**MYL2 MYL2, Sus scrofa [Q8MHY0]**

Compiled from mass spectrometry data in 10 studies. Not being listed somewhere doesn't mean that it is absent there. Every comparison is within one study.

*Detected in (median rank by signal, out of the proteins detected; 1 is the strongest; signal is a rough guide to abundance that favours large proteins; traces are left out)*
heart left ventricle  #6 of 2400 (2 studies, 4 to 7)
heart  #5 of 1400 (1 study)
longissimus dorsi muscle  #14 of 5100 (1 study)
fermented sausage (Sus scrofa with Lactococcus lactis)  #18 of 1900 (1 study)
skeletal muscle  #12 of 780 (1 study)
skeletal muscle  #25 of 1900 (2 studies, 13 to 37)
vocal fold  #50 of 1600 (1 study)
heart  #69 of 2400 (1 study)
blood plasma  #120 of 1000 (1 study)

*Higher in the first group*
longissimus dorsi muscle of large-body Lijiang pigs; 6 months vs 0 months old, large-body Lijiang pigs: 2.8-fold (n=3)

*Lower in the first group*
skeletal muscle (tibialis cranialis) of 3.5-month-old pigs; Duchenne muscular dystrophy model (DMD exon 52 deletion) vs wild type: 3-fold (n=3)